**Trypanosoma cruzi Tc00.1047053509023.10 – EF-hand domain-containing protein [Q4DRP5]**

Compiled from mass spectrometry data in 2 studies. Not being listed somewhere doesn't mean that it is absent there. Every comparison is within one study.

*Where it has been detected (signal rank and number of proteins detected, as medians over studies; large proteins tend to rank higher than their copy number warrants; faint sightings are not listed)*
* cultured cells; #1100 of 1900 (1 study)
* epimastigotes; #2300 of 7500 (1 study)
* cultured cells; #1200 of 1900 (1 study)
* amastigotes; #2000 of 4700 (1 study)
* trypomastigotes; #2400 of 3400 (1 study)